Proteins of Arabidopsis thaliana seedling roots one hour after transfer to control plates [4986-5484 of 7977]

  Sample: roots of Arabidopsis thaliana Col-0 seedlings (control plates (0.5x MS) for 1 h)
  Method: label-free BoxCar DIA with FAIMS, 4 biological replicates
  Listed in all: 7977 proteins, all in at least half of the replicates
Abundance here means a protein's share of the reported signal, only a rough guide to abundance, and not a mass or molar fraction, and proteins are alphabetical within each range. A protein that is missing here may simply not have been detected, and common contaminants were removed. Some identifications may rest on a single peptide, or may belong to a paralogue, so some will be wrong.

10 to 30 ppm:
gene_or_accession	name
1MMP	Metalloendoproteinase 1-MMP
4CL4	4-coumarate--CoA ligase 4
4CLL2	4-coumarate--CoA ligase-like 2
A70	Pathogen-associated molecular patterns-induced protein A70
AAAS	Aladin
AAPT2	Choline/ethanolaminephosphotransferase 2
ABCB15	ABC transporter B family member 15
ABCB25	ABC transporter B family member 25, mitochondrial
ABCB28	ABC transporter B family member 28
ABCI19	ABC transporter I family member 19
ACR3	ACT domain-containing protein ACR3
ADG2	Glucose-1-phosphate adenylyltransferase large subunit 1, chloroplastic
ADT2	Arogenate dehydratase/prephenate dehydratase 2, chloroplastic
ADT3	Arogenate dehydratase 3, chloroplastic
AER	NADPH-dependent oxidoreductase 2-alkenal reductase
AERO2	Endoplasmic reticulum oxidoreductin-2
AFPH2	AFP homolog 2
AHK4	Histidine kinase 4
AHL22	AT-hook motif nuclear-localized protein 22
ALA5	Probable phospholipid-transporting ATPase 5
ALG12	Dol-P-Man:Man(7)GlcNAc(2)-PP-Dol alpha-1,6-mannosyltransferase
ALN	Allantoinase
AN	C-terminal binding protein AN
AP1M1	AP-1 complex subunit mu-1
APC1	Anaphase-promoting complex subunit 1
APK2	Adenylyl-sulfate kinase 2, chloroplastic
APK3	Adenylyl-sulfate kinase 3
APT3	Adenine phosphoribosyltransferase 3
ARAD1	Probable arabinosyltransferase ARAD1
ARF7	Auxin response factor 7
ARF8	Auxin response factor 8
ARPC2A	Actin-related protein 2/3 complex subunit 2A
ASB1	Anthranilate synthase beta subunit 1, chloroplastic
ASE1	Amidophosphoribosyltransferase 1, chloroplastic
At1g02150	Pentatricopeptide repeat-containing protein At1g02150
AT1G03110.1	Transducin/WD40 repeat-like superfamily protein
At1g03350	BSD domain-containing protein
AT1G06060	LisH and RanBPM domains containing protein
AT1G06200	Peptidase S24/S26A/S26B/S26C family protein
At1g06640	1-aminocyclopropane-1-carboxylate oxidase homolog 2
At1g08880/At1g54690	Probable histone H2AXa
AT1G09490	NAD(P)-binding Rossmann-fold superfamily protein
AT1G09890	Rhamnogalacturonate lyase family protein
At1g10310	NADPH-dependent pterin aldehyde reductase
At1g10510	RNI-like superfamily protein
At1g14010	Transmembrane emp24 domain-containing protein p24delta7
AT1G14300	ARM repeat superfamily protein
At1g15480	Pentatricopeptide repeat-containing protein At1g15480, mitochondrial
At1g16520	interactor of constitutive active ROPs protein
At1g16740	Ribosomal protein L20
AT1G17130	coiled-coil protein (DUF572)
AT1G18660	zinc finger (C3HC4-type RING finger) family protein
AT1G19530	DNA polymerase epsilon catalytic subunit A
At1g20970	calponin-like domain protein
At1g21400	2-oxoisovalerate dehydrogenase subunit alpha 1, mitochondrial
At1g21780	BTB/POZ domain-containing protein At1g21780
AT1G22970	cyclin-D1-binding protein
AT1G24300	GYF domain-containing protein
At1g24430	HXXXD-type acyl-transferase family protein
AT1G24735	S-adenosyl-L-methionine-dependent methyltransferases superfamily protein
At1g26470	chromatin modification-like protein
At1g26550	FKBP-like peptidyl-prolyl cis-trans isomerase family protein
At1g27190	Probable inactive receptor kinase At1g27190
AT1G27330	Ribosome associated membrane protein RAMP4
At1g27530	Ubiquitin-fold modifier-conjugating enzyme 1
At1g27752	Ubiquitin system component Cue protein
At1g28350	Tyrosine--tRNA ligase 2, cytoplasmic
At1g29060/At4g14600	Bet1-like protein At1g29060
AT1G29820.1	Magnesium transporter CorA-like family protein
At1g32060	Phosphoribulokinase, chloroplastic
At1g32220	Uncharacterized protein At1g32220, chloroplastic
At1g33040	Nascent polypeptide-associated complex subunit alpha-like protein 5
At1g33680	KH domain-containing protein
At1g34200	Glyceraldehyde-3-phosphate dehydrogenase-like family protein
At1g42440	pre-rRNA-processing TSR1-like protein
AT1G48970	NagB/RpiA/CoA transferase-like superfamily protein
AT1G51830	Leucine-rich repeat protein kinase family protein
At1g53070	Lectin-like protein At1g53070
At1g54610	Probable serine/threonine-protein kinase At1g54610
At1g58060	DExH-box ATP-dependent RNA helicase DExH7, chloroplastic
At1g60080	3'-5'-exoribonuclease family protein
At1g60720	RNA-directed DNA polymerase (reverse transcriptase)-related family protein
At1g61690	phosphoinositide binding protein
At1g61900	Uncharacterized GPI-anchored protein At1g61900
At1g62730	Terpenoid synthases superfamily protein
At1g64065	Late embryogenesis abundant protein At1g64065
AT1G65560	Zinc-binding dehydrogenase family protein
At1g69030	BSD domain-containing protein
At1g71070	Core-2/I-branching beta-1%2C6-N-acetylglucosaminyltransferase family protein
At1g71840	transducin family protein / WD-40 repeat family protein
At1g73200	testis-expressed sequence 2-like protein (DUF2404)
AT1G73840.1	hydroxyproline-rich glycoprotein family protein
At1g78800	UDP-Glycosyltransferase superfamily protein
At1g78820	EP1-like glycoprotein 1
At1g80170	Probable polygalacturonase At1g80170
At1g80180	MAPK kinase substrate protein At1g80180
At1g80480	plastid transcriptionally active 17
At2g03780	Translin family protein
At2g04410	RPM1-interacting protein 4 (RIN4) family protein
At2g12550	ubiquitin-associated (UBA)/TS-N domain-containing protein
At2g18360	alpha/beta-Hydrolases superfamily protein
AT2G18770	P-loop containing nucleoside triphosphate hydrolases superfamily protein
AT2G19880	Nucleotide-diphospho-sugar transferases superfamily protein
AT2G20390	cytochrome oxidase complex assembly protein
AT2G23820	Metal-dependent phosphohydrolase
At2g24280	alpha/beta-Hydrolases superfamily protein
AT2G25160.1	cytochrome P450%2C family 82%2C subfamily F%2C polypeptide 1
AT2G25730	zinc finger FYVE domain protein
At2g27260	Late embryogenesis abundant (LEA) hydroxyproline-rich glycoprotein family
At2g27360	GDSL esterase/lipase At2g27360
AT2G27900	coiled-coil protein
At2g30600/At2g30610	BTB/POZ domain-containing protein At2g30600
At2g30720	Thioesterase/thiol ester dehydrase-isomerase superfamily protein
At2g31710	Vacuolar ATPase assembly integral membrane protein VMA21-like domain-containing protein
At2g34930	disease resistance family protein / LRR family protein
At2g35605	SWIB/MDM2 domain superfamily protein
At2g37660	Uncharacterized protein At2g37660, chloroplastic
AT2G37975	Yos1-like protein
At2g41040	Uncharacterized methyltransferase At2g41040, chloroplastic
AT2G41945	transmembrane protein
AT2G42230	C-CAP/cofactor C-like domain-containing protein
At2g44760	dihydroorotate dehydrogenase (DUF3598)
At3g01400	ARM repeat superfamily protein
At3g01800	Ribosome recycling factor
At3g02490	Pentatricopeptide repeat-containing protein At3g02490, mitochondrial
AT3G02740	Eukaryotic aspartyl protease family protein
AT3G03010	Peptidyl-tRNA hydrolase II (PTH2) family protein
AT3G03500	TatD related DNase
At3g04950	SEC-C motif protein
AT3G11880	transmembrane protein%2C putative (Protein of unknown function DUF2359%2C transmembrane)
At3g11960	Cleavage and polyadenylation specificity factor (CPSF) A subunit protein
At3g12300	cilia/flagella-associated protein
AT3G14610.1	cytochrome P450%2C family 72%2C subfamily A%2C polypeptide 7
At3g15810	Protein LURP-one-related 12
AT3G15940	UDP-Glycosyltransferase superfamily protein
At3g19515	apoptosis inhibitor
AT3G23700.1	Nucleic acid-binding proteins superfamily
AT3G25150	Nuclear transport factor 2 (NTF2) family protein with RNA binding (RRM-RBD-RNP motifs) domain-containing protein
AT3G26730	RING/U-box superfamily protein
AT3G28670	oxidoreductase%2C zinc-binding dehydrogenase family protein
AT3G28700	NADH dehydrogenase ubiquinone complex I%2C assembly factor-like protein (DUF185)
AT3G44850.1	Protein kinase superfamily protein
AT3G48050.1	protein SUO
AT3G48410	alpha/beta-Hydrolases superfamily protein
At3g51350	Eukaryotic aspartyl protease family protein
At3g51980	ARM repeat superfamily protein
At3g52640/At3g52650	Nicastrin
At3g54290	hemerythrin HHE cation-binding domain protein
At3g54980	Pentatricopeptide repeat-containing protein At3g54980, mitochondrial
At3g55960	Haloacid dehalogenase-like hydrolase (HAD) superfamily protein
At3g56030	Pentatricopeptide repeat-containing protein At3g56030, mitochondrial
AT3G57380	Glycosyltransferase family 61 protein
At3g57990	Uncharacterized protein
AT3G58110.1	hypothetical protein
At3g58180	Deoxyhypusine hydroxylase
At3g58470	nucleic acid binding / methyltransferase
At3g58530	F-box protein At3g58530
AT3G59630	diphthamide synthesis DPH2 family protein
At4g00585	transmembrane protein
At4g01210	glycosyl transferase family 1 protein
At4g01450	WAT1-related protein At4g01450
AT4G01650	Polyketide cyclase / dehydrase and lipid transport protein
At4g02290	Endoglucanase 17
At4g02860	Phenazine biosynthesis PhzC/PhzF protein
At4g05220	Late embryogenesis abundant (LEA) hydroxyproline-rich glycoprotein family
AT4G05440.1	temperature sensing protein-like protein
AT4G11270	Transducin/WD40 repeat-like superfamily protein
AT4G12990	transmembrane protein
At4g14360	Probable methyltransferase PMT3
At4g16800	Probable enoyl-CoA hydratase 2, mitochondrial
At4g20330	Transcription initiation factor TFIIE%2C beta subunit
At4g20820	Berberine bridge enzyme-like 18
AT4G22320	golgin family A protein
AT4G22690	cytochrome P450%2C family 706%2C subfamily A%2C polypeptide 1
AT4G24380	dihydrofolate reductase
At4g24730	Manganese-dependent ADP-ribose/CDP-alcohol diphosphatase
At4g25730	FtsJ-like methyltransferase family protein
At4g26965	NADH dehydrogenase [ubiquinone] 1 alpha subcomplex subunit 12
At4g29360	Glucan endo-1,3-beta-glucosidase 12
At4g29905	Methionyl-tRNA synthetase
At4g30310	FGGY family of carbohydrate kinase
At4g30490	AFG1-like ATPase family protein
At4g31360	selenium binding protein
AT4G33080	AGC (cAMP-dependent%2C cGMP-dependent and protein kinase C) kinase family protein
AT4G33540	metallo-beta-lactamase family protein
AT4G36080	phosphotransferases/inositol or phosphatidylinositol kinase
At4g36610	alpha/beta-Hydrolases superfamily protein
At4g39550	F-box/kelch-repeat protein At4g39550
At4g39840	cell wall integrity/stress response component-like protein
AT4G39860	hematological/neurological-like protein
AT5G04380	S-adenosyl-L-methionine-dependent methyltransferases superfamily protein
At5g04600	RNA-binding (RRM/RBD/RNP motifs) family protein
At5g04910	DNA repair REX1-B protein
At5g05100	Single-stranded nucleic acid binding R3H protein
At5g10020	Probable inactive receptor kinase At5g10020
AT5G10070	RNase L inhibitor protein-like protein
At5g11330	FAD/NAD(P)-binding oxidoreductase family protein
AT5G11500	coiled-coil protein
At5g11700	ephrin type-B receptor
At5g12320	ankyrin repeat family protein
At5g13070	MSF1-like family protein
At5g13470	Uncharacterized protein
At5g14120	Major facilitator superfamily protein
AT5G16660.1	Low-density receptor-like protein
At5g17010	D-xylose-proton symporter-like 2
AT5G17440.1	LUC7 related protein
AT5G18640	alpha/beta-Hydrolases superfamily protein
At5g19300	methyltransferase C9orf114 protein
At5g24460	RING-H2 zinc finger protein
AT5G27990	Pre-rRNA-processing protein TSR2%2C conserved region
AT5G35690.1	zinc metalloproteinase-like protein
At5g40020	Pathogenesis-related thaumatin superfamily protein
At5g40690	histone-lysine N-methyltransferase trithorax-like protein
AT5G40830	S-adenosyl-L-methionine-dependent methyltransferases superfamily protein
At5g48900	Probable pectate lyase 20
AT5G49210	stress response NST1-like protein
At5g50100	Uncharacterized protein At5g50100, chloroplastic
At5g50380	exocyst subunit exo70 family protein F1
AT5G50630	Major facilitator superfamily protein
AT5G52410	oxidoreductase/transition metal ion-binding protein
AT5G53440.1	LOW protein
AT5G55670	RNA-binding (RRM/RBD/RNP motifs) family protein
AT5G58740.1	HSP20-like chaperones superfamily protein
AT5G59210	myosin heavy chain-like protein
At5g60520	Late embryogenesis abundant (LEA) protein-like protein
At5g60530	late embryogenesis abundant protein-related / LEA protein-like protein
AT5G61330	rRNA processing protein-like protein
At5g63280	C2H2-like zinc finger protein
AT5G64670.1	Ribosomal protein L18e/L15 superfamily protein
AT5G65530.1	Protein kinase superfamily protein
ATG3	Autophagy-related protein 3
AUG1	AUGMIN subunit 1
AUG6	AUGMIN subunit 6
AVT1A	Amino acid transporter AVT1A
B3GALT13	Probable beta-1,3-galactosyltransferase 13
BBR	E3 ubiquitin ligase BIG BROTHER-related
BET11	Bet1-like SNARE 1-1
BGLU24	Beta-glucosidase 24
BIG4	Brefeldin A-inhibited guanine nucleotide-exchange protein 4
BPM4	BTB/POZ and MATH domain-containing protein 4
BRM	ATP-dependent helicase BRM
BRN1	RNA-binding protein BRN1
BXL1	Beta-D-xylosidase 1
BZIP18	bZIP transcription factor 18
CALS2	Callose synthase 2
CAR7	Protein C2-DOMAIN ABA-RELATED 7
CASP5	Casparian strip membrane protein 5
CCC1	Cation-chloride cotransporter 1
CCMFN1	Cytochrome c biogenesis CcmF N-terminal-like mitochondrial protein 1
CCR2	Cinnamoyl-CoA reductase 2
CCR4-2	Carbon catabolite repressor protein 4 homolog 2
CCZ1A	Vacuolar fusion protein CCZ1 homolog A
CDC5	Cell division cycle 5-like protein
CESA8	Cellulose synthase A catalytic subunit 8 [UDP-forming]
CGR3	Probable pectin methylesterase CGR3
CHLH	Magnesium-chelatase subunit ChlH, chloroplastic
CHR12	Probable ATP-dependent DNA helicase CHR12
CHR24	Protein CHROMATIN REMODELING 24
CKB4/CKB3	Putative casein kinase II subunit beta-4
CKL6	Casein kinase 1-like protein 6
CLC-G	Putative chloride channel-like protein CLC-g
CLPB4	Chaperone protein ClpB4, mitochondrial
COBL7	COBRA-like protein 7
COI1	Coronatine-insensitive protein 1
COPT5	Copper transporter 5
CPK12	Calcium-dependent protein kinase 12
CPN60B2	Chaperonin 60 subunit beta 2, chloroplastic
CPSF160	Cleavage and polyadenylation specificity factor subunit 1
CRB	12S seed storage protein CRB
CRCK3	Calmodulin-binding receptor-like cytoplasmic kinase 3
CRK29	Cysteine-rich receptor-like protein kinase 29
CRLK1	Calcium/calmodulin-regulated receptor-like kinase 1
CRWN1	Protein CROWDED NUCLEI 1
CRY2	Cryptochrome-2
CSP41A	Chloroplast stem-loop binding protein of 41 kDa a, chloroplastic
CST	Probable serine/threonine-protein kinase CST
CTL1	Chitinase-like protein 1
CWINV6	Beta-fructofuranosidase, insoluble isoenzyme CWINV6
CYP19-2	Peptidyl-prolyl cis-trans isomerase CYP19-2
CYP71	Peptidyl-prolyl cis-trans isomerase CYP71
CYP72A13	Cytochrome P450 72A13
DBR1	Lariat debranching enzyme
DEK1	DEK domain-containing chromatin-associated protein 1
DEX1	Protein DEFECTIVE IN EXINE FORMATION 1
DF1	Trihelix transcription factor DF1
DGK1	Diacylglycerol kinase 1
DLD	D-lactate dehydrogenase [cytochrome], mitochondrial
DMR6	Protein DOWNY MILDEW RESISTANCE 6
DOT2	SART-1 family protein DOT2
DRT111	DNA-damage-repair/toleration protein 111
DTX47	Protein DETOXIFICATION 47, chloroplastic
EB1B	Microtubule-associated protein RP/EB family member 1B
ECI3	Enoyl-CoA delta isomerase 3
EHD2	EH domain-containing protein 2
EIF4B3	Eukaryotic translation initiation factor 4B3
ELP6	Elongator complex protein 6
ENODL21	Early nodulin-like protein 21
ERD2A	ER lumen protein-retaining receptor A
ERF1-1	Eukaryotic peptide chain release factor subunit 1-1
EXPA9	Expansin-A9
FER4	Ferritin-4, chloroplastic
FEY	Dehydrogenase/reductase SDR family member FEY
FH6	Formin-like protein 6
FHA2	FHA domain-containing protein FHA2
FLA11	Fasciclin-like arabinogalactan protein 11
FLS3	Flavonol synthase 3
FPA	Flowering time control protein FPA
FTSHI4	Probable inactive ATP-dependent zinc metalloprotease FTSHI 4, chloroplastic
FTSZ2-1	Cell division protein FtsZ homolog 2-1, chloroplastic
GAPB	Glyceraldehyde-3-phosphate dehydrogenase GAPB, chloroplastic
GEK1	D-aminoacyl-tRNA deacylase
GEM	GLABRA2 expression modulator
GET1	Protein GET1
GGPPS1	Heterodimeric geranylgeranyl pyrophosphate synthase large subunit 1, chloroplastic
GGT1	Glutathione hydrolase 1
GK3	Guanylate kinase 3, chloroplastic
GLDH	L-galactono-1,4-lactone dehydrogenase, mitochondrial
GLP9	Germin-like protein subfamily 1 member 8
GLY1	Glycerol-3-phosphate dehydrogenase [NAD(+)] 2, chloroplastic
GOS11	Golgi SNAP receptor complex member 1-1
GSTU16	Glutathione S-transferase U16
GSTU28	Glutathione S-transferase U28
GTG1	GPCR-type G protein 1
GTS1	WD repeat-containing protein GTS1
GULLO3	L-gulonolactone oxidase 3
HAG3	Elongator complex protein 3
HDA15	Histone deacetylase 15
HMA4	Putative cadmium/zinc-transporting ATPase HMA4
HPAT3	Hydroxyproline O-arabinosyltransferase 3
IAN13	Immune-associated nucleotide-binding protein 13
ICDH	Peroxisomal isocitrate dehydrogenase [NADP]
ICMEL1	Probable isoprenylcysteine alpha-carbonyl methylesterase ICMEL1
ILL4	IAA-amino acid hydrolase ILR1-like 4
INVA	Alkaline/neutral invertase A, mitochondrial
INVE	Alkaline/neutral invertase E, chloroplastic
IQD29	Protein IQ-DOMAIN 29
IQD31	Protein IQ-DOMAIN 31
IWS1	Protein IWS1 homolog 1
JOX2	Jasmonate-induced oxygenase 2
KIN14E	Kinesin-like protein KIN-14E
KLCR2	Protein KINESIN LIGHT CHAIN-RELATED 2
KNAT5	Homeobox protein knotted-1-like 5
KU80	ATP-dependent DNA helicase 2 subunit KU80
LAC2	Laccase-2
LACS2	Long chain acyl-CoA synthetase 2
LCAT3	Phospholipase A(1) LCAT3
LCBK1	Sphingoid long-chain bases kinase 1
LDL1	Lysine-specific histone demethylase 1 homolog 1
LHCA2	Photosystem I chlorophyll a/b-binding protein 2, chloroplastic
LHCA4	Chlorophyll a-b binding protein 4, chloroplastic
LIP1	Lipoyl synthase, mitochondrial
LPA3	Protein LPA3
LPR2	Multicopper oxidase LPR2
MAD2	Mitotic spindle checkpoint protein MAD2
MAG2	RINT1-like protein MAG2
MAG2L	RINT1-like protein MAG2L
MAN6	Mannan endo-1,4-beta-mannosidase 6
MBF1B	Multiprotein-bridging factor 1b
MCM2	DNA replication licensing factor MCM2
MCU2	Calcium uniporter protein 2, mitochondrial
MDC12.19	Protein GET4
MED12	Mediator of RNA polymerase II transcription subunit 12
MED23	Mediator of RNA polymerase II transcription subunit 23
MEFG1	Elongation factor G-1, mitochondrial
ML1	Protein MEI2-like 1
ML2	Protein MEI2-like 2
MLO2	MLO-like protein 2
MOT2	Molybdate transporter 2
MRN1	Marneral synthase
MTP1	Metal tolerance protein 1
NAS1	Nicotianamine synthase 1
NFXL1	NF-X1-type zinc finger protein NFXL1
NFYC1/NFYC4	Nuclear transcription factor Y subunit C-1
NOP2B	26S rRNA (cytosine-C(5))-methyltransferase NOP2B
NRPB8A	DNA-directed RNA polymerases II and V subunit 8A
NRPB8B	DNA-directed RNA polymerases II, IV and V subunit 8B
NRPC1	DNA-directed RNA polymerase III subunit 1
NUDT14	Nudix hydrolase 14, chloroplastic
NUDT26	Nudix hydrolase 26, chloroplastic
NUG2	Nuclear/nucleolar GTPase 2
NUP214	Nuclear pore complex protein NUP214
NUP85	Nuclear pore complex protein NUP85
NUP93B	Nuclear pore complex protein NUP93B
NUP96	Nuclear pore complex protein NUP96
OEP64	Outer envelope protein 64, chloroplastic
OFUT36	O-fucosyltransferase 36
OMA1	Mitochondrial metalloendopeptidase OMA1
ORRM2	Organelle RRM domain-containing protein 2, mitochondrial
P4H1	Prolyl 4-hydroxylase 1
P4H10	Probable prolyl 4-hydroxylase 10
PA200	Proteasome activator subunit 4
PABN2	Polyadenylate-binding protein 2
PAE12	Pectin acetylesterase 12
PAE5	Pectin acetylesterase 5
PAP27	Probable inactive purple acid phosphatase 27
PAPS1	Nuclear poly(A) polymerase 1
PAT03	Probable protein S-acyltransferase 3
PBL16	Probable serine/threonine-protein kinase PBL16
PCMP-E19	Pentatricopeptide repeat-containing protein At2g33680
PCMP-H26	Pentatricopeptide repeat-containing protein At2g02980, chloroplastic
PDC1	Pyruvate decarboxylase 1
PDF2.3	Defensin-like protein 1
PDL2	Pterin-4-alpha-carbinolamine dehydratase 2, mitochondrial
PDX2	Probable pyridoxal 5'-phosphate synthase subunit PDX2
PER55	Peroxidase 55
PETs	Polyprotein of EF-Ts, chloroplastic
PEX5	Peroxisome biogenesis protein 5
PHF1	SEC12-like protein 1
PILS6	Protein PIN-LIKES 6
PLDALPHA2	Phospholipase D alpha 2
PLM	Protein PHLOEM UNLOADING MODULATOR
PLP3A	Thioredoxin domain-containing protein PLP3A
PNC2	Peroxisomal adenine nucleotide carrier 2
PP2C68	Probable protein phosphatase 2C 68
PRA1B4	PRA1 family protein B4
PRA1F4	PRA1 family protein F4
PRD1	Protein PUTATIVE RECOMBINATION INITIATION DEFECT 1
PRMT16	Protein arginine N-methyltransferase 1.6
PRMT3	Probable protein arginine N-methyltransferase 3
PSBQ2	Oxygen-evolving enhancer protein 3-2, chloroplastic
PSL4	Glucosidase 2 subunit beta
PTAC10	Protein PLASTID TRANSCRIPTIONALLY ACTIVE 10
PTI13	PTI1-like tyrosine-protein kinase 3
PUB43	U-box domain-containing protein 43
PUMP5	Mitochondrial uncoupling protein 5
PUX11	Plant UBX domain-containing protein 11
PUX2	Plant UBX domain-containing protein 2
RABA5D	Ras-related protein RABA5d
RAF20	RAF-like serine/threonine-protein kinase 20
RAP74	Transcription initiation factor IIF subunit alpha
RFC4	Replication factor C subunit 4
RGP3	UDP-arabinopyranose mutase 3
RH28	DEAD-box ATP-dependent RNA helicase 28
RH29	Putative DEAD-box ATP-dependent RNA helicase 29
RLP16	Putative receptor-like protein 16
RLT1	Homeobox-DDT domain protein RLT1
RPL27	Large ribosomal subunit protein bL27c
RPL31	Large ribosomal subunit protein bL31c
RPN8B	26S proteasome non-ATPase regulatory subunit 7 homolog B
rpoA	DNA-directed RNA polymerase subunit alpha
RPS16-1	Small ribosomal subunit protein bS16cy
RRP4	Exosome complex component RRP4 homolog
RUS2	Protein root UVB sensitive 2, chloroplastic
SAP6	Zinc finger A20 and AN1 domain-containing stress-associated protein 6
SBT2.1	Subtilisin-like protease SBT2.1
SBT3.5	Subtilisin-like protease SBT3.5
SCC3	Sister-chromatid cohesion protein 3
SCPL27	Serine carboxypeptidase-like 27
SDH4	Succinate dehydrogenase subunit 4, mitochondrial
SFP1	Sugar transporter ERD6-like 17
SG1	protein SLOW GREEN 1, chloroplastic
SHH2	Protein SAWADEE HOMEODOMAIN HOMOLOG 2
SHM1	Serine hydroxymethyltransferase 1, mitochondrial
SIRB	Sirohydrochlorin ferrochelatase, chloroplastic
SIZ1	E3 SUMO-protein ligase SIZ1
SNAP33	SNAP25 homologous protein SNAP33
SNL2	Paired amphipathic helix protein Sin3-like 2
SR	Serine racemase
STIPL1	Septin and tuftelin-interacting protein 1 homolog 1
STY13	Serine/threonine-protein kinase STY13
SUVH1	Histone-lysine N-methyltransferase, H3 lysine-9 specific SUVH1
SUVH3	Histone-lysine N-methyltransferase, H3 lysine-9 specific SUVH3
SYP61	Syntaxin-61
TBL24	Protein trichome birefringence-like 24
TGA2	Transcription factor TGA2
TGD3	Protein TRIGALACTOSYLDIACYLGLYCEROL 3, chloroplastic
THI1	Thiamine thiazole synthase, chloroplastic
THO7B	THO complex subunit 7B
TIM44-2	Mitochondrial import inner membrane translocase subunit TIM44-2
TIP4-1	Aquaporin TIP4-1
TMN9	Transmembrane 9 superfamily member 9
TON1B	Protein TONNEAU 1b
TOP1B	DNA topoisomerase 1 beta
TPR4	Topless-related protein 4
TPS22	Terpenoid synthase 22
TPS5	Alpha,alpha-trehalose-phosphate synthase [UDP-forming] 5
TRM9	tRNA (carboxymethyluridine(34)-5-O)-methyltransferase
TRO	Protein TRAUCO
U2AF65B	Splicing factor U2af large subunit B
UBC23	Probable ubiquitin-conjugating enzyme E2 23
UGE2	UDP-glucose 4-epimerase 2
UGT73B2	UDP-glucosyl transferase 73B2
UGT78D1	Flavonol-3-O-rhamnosyltransferase
UGT86A2	UDP-glycosyltransferase 86A2
UMK1	Probable UMP-CMP kinase 1
UPL3	E3 ubiquitin-protein ligase UPL3
UXS6	UDP-glucuronic acid decarboxylase 6
VAL2	B3 domain-containing transcription repressor VAL2
VAMP713	Vesicle-associated membrane protein 713
VIP3	WD repeat-containing protein VIP3
VIPP1	Membrane-associated protein VIPP1, chloroplastic
VPS20.1	Vacuolar protein sorting-associated protein 20 homolog 1
VPS28-1	Vacuolar protein sorting-associated protein 28 homolog 1
VPS28-2	Vacuolar protein sorting-associated protein 28 homolog 2
WDR26	WD repeat-containing protein 26 homolog
WIT2	WPP domain-interacting tail-anchored protein 2
XCT	Protein XAP5 CIRCADIAN TIMEKEEPER
ycf2-A	Protein Ycf2
ZEP	Zeaxanthin epoxidase, chloroplastic